**I79_002686 Cleavage and polyadenylation specificity factor subunit 6, Cricetulus griseus**

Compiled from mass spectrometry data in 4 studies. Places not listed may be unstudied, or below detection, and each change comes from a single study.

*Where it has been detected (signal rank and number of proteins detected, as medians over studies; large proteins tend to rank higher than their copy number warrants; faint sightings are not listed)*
- CHO-K1GS cells | no. 870 of 4700 (1 study)
- CHO-K1 cells | no. 990 of 4400 (3 studies, 860 to 1400)

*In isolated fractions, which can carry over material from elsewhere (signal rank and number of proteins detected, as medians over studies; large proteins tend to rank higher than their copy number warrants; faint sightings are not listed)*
- CHO cells, subcellular fractions pooled | no. 700 of 4600 (1 study)